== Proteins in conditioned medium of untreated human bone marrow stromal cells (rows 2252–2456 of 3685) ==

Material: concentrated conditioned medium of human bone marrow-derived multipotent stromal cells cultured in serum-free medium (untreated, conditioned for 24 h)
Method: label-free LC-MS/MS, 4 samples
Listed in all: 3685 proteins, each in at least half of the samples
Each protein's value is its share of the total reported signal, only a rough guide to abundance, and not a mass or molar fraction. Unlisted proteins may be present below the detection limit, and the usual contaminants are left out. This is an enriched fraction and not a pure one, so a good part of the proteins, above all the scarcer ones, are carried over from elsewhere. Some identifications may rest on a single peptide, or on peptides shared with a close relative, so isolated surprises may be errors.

2252. HSPBP1 [Q9NZL4] | 27 ppm
2253. EMD [P50402] | 27 ppm
2254. DKK1 [O94907] | 27 ppm
2255. P3H3 [Q8IVL6] | 27 ppm
2256. TOR1AIP2 [Q8NFQ8] | 27 ppm
2257. KCTD5 [Q9NXV2] | 27 ppm
2258. HEG1 [Q9ULI3] | 27 ppm
2259. RECK [O95980] | 27 ppm
2260. MXRA7 [P84157] | 27 ppm
2261. PGPEP1 [Q9NXJ5] | 27 ppm
2262. MATR3 [P43243] | 27 ppm
2263. FAM234A [Q9H0X4] | 27 ppm
2264. SNRPC [P09234] | 27 ppm
2265. BAG6 [P46379] | 27 ppm
2266. ARFGAP3 [Q9NP61] | 27 ppm
2267. STAM2 [O75886] | 27 ppm
2268. PPIL4 [Q8WUA2] | 27 ppm
2269. ABCC1 [P33527] | 27 ppm
2270. EPS15 [P42566] | 27 ppm
2271. TXNDC15 [Q96J42] | 26 ppm
2272. DOHH [Q9BU89] | 26 ppm
2273. MMP13 [P45452] | 26 ppm
2274. FLOT2 [Q14254] | 26 ppm
2275. PRAF2 [O60831] | 26 ppm
2276. ACTR10 [Q9NZ32] | 26 ppm
2277. GALNT12 [Q8IXK2] | 26 ppm
2278. IST1 [P53990] | 26 ppm
2279. HIKESHI [Q53FT3] | 26 ppm
2280. SEC16A [O15027] | 26 ppm
2281. POMGNT1 [Q8WZA1] | 26 ppm
2282. CERT1 [Q9Y5P4] | 26 ppm
2283. SLC14A1 [Q13336] | 26 ppm
2284. APRT [P07741] | 26 ppm
2285. NECAP1 [Q8NC96] | 26 ppm
2286. RAB8A [P61006] | 26 ppm
2287. THUMPD1 [Q9NXG2] | 26 ppm
2288. ATP5PD [O75947] | 26 ppm
2289. MAPRE3 [Q9UPY8] | 26 ppm
2290. POR [P16435] | 26 ppm
2291. DNAH8 [Q96JB1] | 26 ppm
2292. LONP1 [P36776] | 26 ppm
2293. TRH [P20396] | 26 ppm
2294. TXNL4A [P83876] | 26 ppm
2295. LAMTOR5 [O43504] | 26 ppm
2296. S100A8 [P05109] | 26 ppm
2297. MEMO1 [Q9Y316] | 26 ppm
2298. SMPDL3A [Q92484] | 26 ppm
2299. SNX6 [Q9UNH7] | 26 ppm
2300. TCEA1/TCEA2 [P23193] | 26 ppm
2301. HMBS [P08397] | 26 ppm
2302. APPL2 [Q8NEU8] | 26 ppm
2303. SLC2A1 [P11166] | 26 ppm
2304. STRN [O43815] | 26 ppm
2305. AKR1B10 [O60218] | 26 ppm
2306. AP3M1 [Q9Y2T2] | 26 ppm
2307. ITSN1 [Q15811] | 26 ppm
2308. HTATSF1 [O43719] | 26 ppm
2309. DPP4 [P27487] | 26 ppm
2310. CHMP2A [O43633] | 26 ppm
2311. CNPY3 [Q9BT09] | 26 ppm
2312. CHMP5 [Q9NZZ3] | 25 ppm
2313. SMAP [O00193] | 25 ppm
2314. RBMS2/RBMS1 [Q15434] | 25 ppm
2315. SPIN1 [Q9Y657] | 25 ppm
2316. RAE1 [P78406] | 25 ppm
2317. HIP1 [O00291] | 25 ppm
2318. ABHD14A [Q9BUJ0] | 25 ppm
2319. MAP3K3 [Q99759] | 25 ppm
2320. XG [P55808] | 25 ppm
2321. ASF1A [Q9Y294] | 25 ppm
2322. ABCB6 [Q9NP58] | 25 ppm
2323. TENM4 [Q6N022] | 25 ppm
2324. COX5B [P10606] | 25 ppm
2325. CSTF3 [Q12996] | 25 ppm
2326. KAZALD1 [Q96I82] | 25 ppm
2327. CCBE1 [Q6UXH8] | 25 ppm
2328. RAB3GAP2 [Q9H2M9] | 25 ppm
2329. RAPH1 [Q70E73] | 25 ppm
2330. ARFGAP1 [Q8N6T3] | 25 ppm
2331. CD200 [P41217] | 25 ppm
2332. NCAM1 [P13591] | 25 ppm
2333. TFAM [Q00059] | 25 ppm
2334. CTSO [P43234] | 25 ppm
2335. CSNK1A1/CSNK1A1L [P48729] | 25 ppm
2336. WIPI1 [Q5MNZ9] | 25 ppm
2337. LUC7L2 [Q9Y383] | 25 ppm
2338. CAMK1D/CAMK1 [Q8IU85] | 25 ppm
2339. CES1 [P23141] | 25 ppm
2340. GAPVD1 [Q14C86] | 25 ppm
2341. CPB2 [Q96IY4] | 25 ppm
2342. SH3PXD2B [A1X283] | 25 ppm
2343. TMEM33 [P57088] | 25 ppm
2344. DDX46 [Q7L014] | 25 ppm
2345. GALNT4 [Q8N4A0] | 25 ppm
2346. RPS6KA3 [P51812] | 25 ppm
2347. SERPINB7 [O75635] | 25 ppm
2348. GREM1 [O60565] | 25 ppm
2349. TMBIM1 [Q969X1] | 24 ppm
2350. AARSD1 [Q9BTE6] | 24 ppm
2351. C2 [P06681] | 24 ppm
2352. PCDHGB4 [Q9UN71] | 24 ppm
2353. CCDC25 [Q86WR0] | 24 ppm
2354. SH3GLB1 [Q9Y371] | 24 ppm
2355. GUSB [P08236] | 24 ppm
2356. GPHN [Q9NQX3] | 24 ppm
2357. MINDY3 [Q9H8M7] | 24 ppm
2358. TJP1 [Q07157] | 24 ppm
2359. FLOT1 [O75955] | 24 ppm
2360. GATD1 [Q8NB37] | 24 ppm
2361. DNAJC9 [Q8WXX5] | 24 ppm
2362. C2orf76 [Q3KRA6] | 24 ppm
2363. STAMBP [O95630] | 24 ppm
2364. DDX39A [O00148] | 24 ppm
2365. TJP2 [Q9UDY2] | 24 ppm
2366. PHF5A [Q7RTV0] | 24 ppm
2367. VPS25 [Q9BRG1] | 24 ppm
2368. ECPAS [Q5VYK3] | 24 ppm
2369. RABEP1 [Q15276] | 24 ppm
2370. HACD3 [Q9P035] | 24 ppm
2371. AKT1 [P31749] | 24 ppm
2372. ALDH1A2/ALDH2 [O94788] | 24 ppm
2373. DNAJA2 [O60884] | 24 ppm
2374. PRRC2C [Q9Y520] | 24 ppm
2375. IFT27 [Q9BW83] | 24 ppm
2376. DNAJA1 [P31689] | 24 ppm
2377. PUS1 [Q9Y606] | 24 ppm
2378. ITFG1 [Q8TB96] | 24 ppm
2379. TMPO [P42167] | 24 ppm
2380. PAXX [Q9BUH6] | 24 ppm
2381. NEK9 [Q8TD19] | 24 ppm
2382. FUT8 [Q9BYC5] | 24 ppm
2383. EIF4G3 [O43432] | 24 ppm
2384. SUMF1 [Q8NBK3] | 24 ppm
2385. NDRG1 [Q92597] | 24 ppm
2386. NISCH [Q9Y2I1] | 24 ppm
2387. DNMBP [Q6XZF7] | 24 ppm
2388. TMOD2 [Q9NZR1] | 24 ppm
2389. ACIN1 [Q9UKV3] | 24 ppm
2390. IGSF8 [Q969P0] | 24 ppm
2391. MGST1 [P10620] | 24 ppm
2392. AIMP2 [Q13155] | 24 ppm
2393. OGFOD1 [Q8N543] | 24 ppm
2394. SEMA4B [Q9NPR2] | 24 ppm
2395. LSM4 [Q9Y4Z0] | 24 ppm
2396. APPL1 [Q9UKG1] | 24 ppm
2397. VPS33A [Q96AX1] | 24 ppm
2398. TRIM21 [P19474] | 24 ppm
2399. RBPJ [Q06330] | 24 ppm
2400. NAA20 [P61599] | 24 ppm
2401. B3GALNT1 [O75752] | 24 ppm
2402. HDGFL3/HDGFL2 [Q9Y3E1] | 24 ppm
2403. PPCDC [Q96CD2] | 24 ppm
2404. ATP2B1 [P20020] | 23 ppm
2405. NPC1 [O15118] | 23 ppm
2406. SRXN1 [Q9BYN0] | 23 ppm
2407. GOLGA3 [Q08378] | 23 ppm
2408. STAU1 [O95793] | 23 ppm
2409. S100A4 [P26447] | 23 ppm
2410. YES1 [P07947] | 23 ppm
2411. VTI1B [Q9UEU0] | 23 ppm
2412. CHP1 [Q99653] | 23 ppm
2413. RABEP2 [Q9H5N1] | 23 ppm
2414. DNM3/DNM2 [Q9UQ16] | 23 ppm
2415. ADA [P00813] | 23 ppm
2416. CBX1 [P83916] | 23 ppm
2417. CTBP1 [Q13363] | 23 ppm
2418. GPR150 [Q8NGU9] | 23 ppm
2419. DNAJC13 [O75165] | 23 ppm
2420. RNF14 [Q9UBS8] | 23 ppm
2421. RPL39P5/RPL39 [Q59GN2] | 23 ppm
2422. PPP3CB [P16298] | 23 ppm
2423. FAHD2A [Q96GK7] | 23 ppm
2424. OSGEP [Q9NPF4] | 23 ppm
2425. SEH1L [Q96EE3] | 23 ppm
2426. BCL2L1 [Q07817] | 23 ppm
2427. ACOT9 [Q9Y305] | 23 ppm
2428. ZC3H15 [Q8WU90] | 23 ppm
2429. WDR12 [Q9GZL7] | 23 ppm
2430. GRHPR [Q9UBQ7] | 23 ppm
2431. PTGES [O14684] | 23 ppm
2432. VPS18 [Q9P253] | 23 ppm
2433. BABAM1 [Q9NWV8] | 23 ppm
2434. RPS29 [P62273] | 23 ppm
2435. ALPL [P05186] | 23 ppm
2436. MSRA [Q9UJ68] | 23 ppm
2437. SRA1 [Q9HD15] | 23 ppm
2438. FGFRL1 [Q8N441] | 23 ppm
2439. SHFL [Q9NUL5] | 23 ppm
2440. SRRM2 [Q9UQ35] | 23 ppm
2441. CTSK [P43235] | 23 ppm
2442. GOLGA7 [Q7Z5G4] | 23 ppm
2443. PC [P11498] | 23 ppm
2444. ADISSP [Q9GZN8] | 23 ppm
2445. GBF1 [Q92538] | 23 ppm
2446. MCM2 [P49736] | 23 ppm
2447. PDLIM3 [Q53GG5] | 23 ppm
2448. SLC16A1 [P53985] | 23 ppm
2449. MATN2 [O00339] | 23 ppm
2450. TRIP6 [Q15654] | 23 ppm
2451. PDXP [Q96GD0] | 23 ppm
2452. ARHGEF7 [Q14155] | 23 ppm
2453. LAMTOR1 [Q6IAA8] | 22 ppm
2454. AAMDC [Q9H7C9] | 22 ppm
2455. PLXNA3 [P51805] | 22 ppm
2456. CAMK2B/CAMK2G [Q13554] | 22 ppm